## Mus musculus Pdgfc (Platelet-derived growth factor C)

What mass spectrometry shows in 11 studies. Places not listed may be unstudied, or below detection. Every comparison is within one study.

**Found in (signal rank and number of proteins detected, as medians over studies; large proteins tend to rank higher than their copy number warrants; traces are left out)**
• ascites	rank 540 of 1500 (2 studies, 420 to 660)
• podocytes	rank 2900 of 7400 (1 study)
• reprogrammed hepatocytes	rank 2100 of 3800 (1 study)
• cultured microglia	rank 3700 of 7000 (1 study)
• thoracic aorta	rank 4600 of 7900 (1 study)

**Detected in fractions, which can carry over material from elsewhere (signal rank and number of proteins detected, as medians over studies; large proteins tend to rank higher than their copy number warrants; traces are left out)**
• reprogrammed hepatocytes, culture medium	rank 82 of 1700 (1 study)
• SCLC cells, extracellular vesicles	rank 300 of 2300 (1 study)
• 8661 pancreatic cancer cells, culture medium	rank 400 of 2600 (1 study)
• pancreatic cancer cells, culture medium	rank 470 of 2800 (1 study)
• 9091 pancreatic cancer cells, culture medium	rank 670 of 2700 (1 study)
• astrocytes, culture medium	rank 1000 of 3400 (1 study)

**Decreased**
• trametinib plus nintedanib (3 days) vs untreated, in secreted proteins in concentrated culture supernatant of mouse 9091 pancreatic cancer cells: 1.6-fold (n=3)
• trametinib plus nintedanib (7 days) vs untreated, in secreted proteins in concentrated culture supernatant of mouse 9091 pancreatic cancer cells: 2-fold (n=3)
• 32 °C vs 37 °C, both in 350 mOsm/l medium, in quiescent primary lung fibroblasts from mice, grown to confluence in culture: 1.8-fold (n=2)
• BB94 vs DMSO, in conditioned medium of cultured pancreatic cancer cells derived from KPCP mouse tumors: 1.8-fold (n=3)